## CHLRE_14g631200v5 IC97/Casc1 N-terminal domain-containing protein in Chlamydomonas reinhardtii

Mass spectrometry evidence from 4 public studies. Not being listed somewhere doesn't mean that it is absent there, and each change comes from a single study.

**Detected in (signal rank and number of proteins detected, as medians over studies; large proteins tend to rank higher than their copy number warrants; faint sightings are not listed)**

cultured cells  #3500 of 7000 (2 studies, 1700 to 5400)

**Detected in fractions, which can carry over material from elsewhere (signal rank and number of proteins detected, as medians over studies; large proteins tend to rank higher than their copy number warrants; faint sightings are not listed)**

cultured cells, cilia  #150 of 820 (1 study)
cilia  #170 of 1100 (1 study)